Escherichia coli araA, L-arabinose isomerase

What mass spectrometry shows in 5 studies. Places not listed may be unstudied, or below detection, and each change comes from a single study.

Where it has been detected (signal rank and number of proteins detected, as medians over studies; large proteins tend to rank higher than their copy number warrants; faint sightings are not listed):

- biofilm (Proteus mirabilis with Escherichia coli with Enterococcus faecalis) — #460 of 5700 (1 study)
- biofilm (Proteus mirabilis with Escherichia coli) — #680 of 5300 (1 study)
- bdelloplasts (Escherichia coli with Bdellovibrio bacteriovorus) — #330 of 670 (1 study)

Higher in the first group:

- Escherichia coli clinical strain B36 cells; human serum vs RPMI medium, 2 h: 2-fold (n=6)
- Escherichia coli clinical strain MS14384 cells; human serum vs RPMI medium, 2 h: 1.5-fold (n=6)

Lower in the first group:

- Escherichia coli ATCC 25922 grown to early stationary phase in Mueller-Hinton broth; nitroxoline-resistant mutant M1 vs wild type: 2-fold (n=4)
- Escherichia coli K-12 MG1655 cultures; lon E240K suppressor vs rnpA49 parent, both at 30 C: 1.3-fold (n=2)